## Mus musculus Lmtk3 – Serine/threonine-protein kinase LMTK3 [Q5XJV6]

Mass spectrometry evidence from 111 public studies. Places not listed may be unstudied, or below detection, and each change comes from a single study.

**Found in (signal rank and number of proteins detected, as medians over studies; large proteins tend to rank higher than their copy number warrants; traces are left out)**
- cortical neurons (Mus musculus with West Nile virus); rank 1600 of 4800 (1 study)
- thalamus; rank 2500 of 8800 (1 study)
- primary neurons; rank 2600 of 9200 (1 study)
- dentate gyrus; rank 1700 of 3800 (2 studies, 1600 to 1700)
- hippocampus; rank 2000 of 5100 (26 studies, middle half 1800 to 2700)
- cerebral cortex; rank 2400 of 6300 (11 studies, middle half 2100 to 3100)
- cortical neurons; rank 2500 of 5800 (6 studies, 1300 to 3600)
- brain; rank 2700 of 6000 (29 studies, middle half 2200 to 3000)
- prefrontal cortex; rank 2600 of 5600 (4 studies, 1900 to 3400)
- cultured hippocampal neurons; rank 2400 of 4400 (1 study)
- hippocampal neurons; rank 3100 of 7300 (2 studies, 2400 to 3900)
- striatum; rank 2800 of 5700 (7 studies, 2200 to 4600)
- hypothalamus; rank 3300 of 6700 (4 studies, 3100 to 4000)
- ovary; rank 3600 of 7900 (1 study)
- olfactory bulb; rank 2900 of 5200 (2 studies, 2000 to 3800)
- retina; rank 3300 of 5900 (2 studies, 2700 to 3900)
- kidney; rank 3900 of 7900 (3 studies, 900 to 5700)
- frontal cortex; rank 3200 of 5400 (2 studies, 2700 to 3800)
- nucleus accumbens; rank 3300 of 5400 (1 study)
- forebrain excitatory neurons; rank 3100 of 4700 (1 study)
- liver; rank 3800 of 6900 (4 studies, 1700 to 5700)
- cerebellum; rank 3700 of 6600 (5 studies, 2700 to 4200)
- cortex; rank 3500 of 5400 (2 studies, 2600 to 4400)
- midbrain; rank 3400 of 5100 (1 study)

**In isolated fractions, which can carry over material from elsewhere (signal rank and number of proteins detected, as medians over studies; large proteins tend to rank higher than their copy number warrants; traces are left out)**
- brain, membranes; rank 620 of 4300 (2 studies, 600 to 650)
- hippocampus, synaptosomes; rank 1300 of 4800 (1 study)
- cerebral cortex, synaptoneurosomes; rank 1900 of 8600 (1 study)

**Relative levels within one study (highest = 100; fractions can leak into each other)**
- brain 100, liver 38, kidney 33
- hippocampus 100, cerebral cortex 79, cerebellum 49
- brain 100, kidney 36, liver 35

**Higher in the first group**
- E15.5 vs E14, in neocortex lysate of CD-1 mice: 13x (n=3)
- P0 vs E17, in neocortex lysate of CD-1 mice: 2.2x (n=3)
- E17 vs E15.5, in polysome fraction from neocortex of CD-1 mice: 2.4x (n=3)

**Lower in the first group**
- NMDA-induced chemical LTD vs untreated, in primary cortical neurons cultured from E16.5 C57BL/6 mouse embryos: 1.5x (n=4)
- Ndufs4 knockout vs non-targeting control, in allograft tumors of mouse melanoma cells grown in C57BL/6 mice: 1.6x (n=4)

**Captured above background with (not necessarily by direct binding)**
- UV cross-linked vs non-cross-linked, wild type, in RNA-bound peptides from brain cells of 12-week-old wild-type and R6/2 Huntington's disease model mice: 5.6x (n=5)
- anti-α1 IP vs anti-Gria2/3 control IP, in immunoprecipitates from mouse hippocampus extract: 2.2x (n=4)
- anti-α1 IP vs anti-Gria2/3 control IP, in immunoprecipitates from mouse olfactory bulb extract: 2.4x (n=4)
- Anxa1-Cre APEX2 pull-down vs Cre-negative control, Lrrk2 G2019S vehicle, in streptavidin pull-downs of APEX2-biotinylated proteins from the substantia nigra pars compacta of adult mice with Anxa1-Cre-targeted dopamine neurons: 19x (n=3)

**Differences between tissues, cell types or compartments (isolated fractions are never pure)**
- isolated brain endothelial cells vs full brain tissue, in Mus musculus: quantified only in Full brain (n=4)
- cerebellum vs hippocampus, males, in Mus musculus synaptic membranes: 4x lower (n=4)
- dorsal spinal cord vs dorsal root ganglia, in Mus musculus: quantified only in Spinal cord (n=6)
- kidney vs brain, in Mus musculus: 3.1x lower (n=2)
- kidney vs brain, in Mus musculus: 2.8x lower (n=2)
- liver vs brain, in Mus musculus: 2.7x lower (n=2)
- liver vs brain, in Mus musculus: 2.9x lower (n=2)

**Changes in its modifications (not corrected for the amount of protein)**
- S962 phosphorylation (Q5XJV6): high dose SKF vs low dose SKF, in striatum of mice: 7.1x higher (n=4)